## Vitis vinifera 16 kDa subunit of oxygen evolving system of photosystem II (VIT_00s0904g00010)

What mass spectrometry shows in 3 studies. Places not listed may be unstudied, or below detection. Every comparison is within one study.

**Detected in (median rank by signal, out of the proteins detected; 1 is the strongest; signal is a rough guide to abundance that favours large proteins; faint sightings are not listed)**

leaf petiole	#15 of 3900 (1 study)
leaf petiole (Vitis vinifera with Grapevine red blotch virus)	#36 of 4000 (1 study)
leaf	#72 of 2900 (1 study)
leaf (Vitis vinifera with Grapevine red blotch virus)	#75 of 3000 (1 study)
berry mesocarp	#64 of 1400 (1 study)
young leaf	#130 of 2400 (1 study)
young leaf (Vitis vinifera with Grapevine red blotch virus)	#130 of 2400 (1 study)
berry skin (Vitis vinifera with Vitis berlandieri with Vitis riparia)	#170 of 1000 (1 study)
berry skin	#180 of 1000 (1 study)
berry skin (Vitis vinifera with Vitis labrusca)	#280 of 820 (1 study)

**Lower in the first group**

post-veraison vs pre-veraison — berry mesocarp of Niagara Rosada grapevine — 3.1x (n=3)
post-veraison vs veraison — berry mesocarp of Niagara Rosada grapevine — 2.6x (n=3)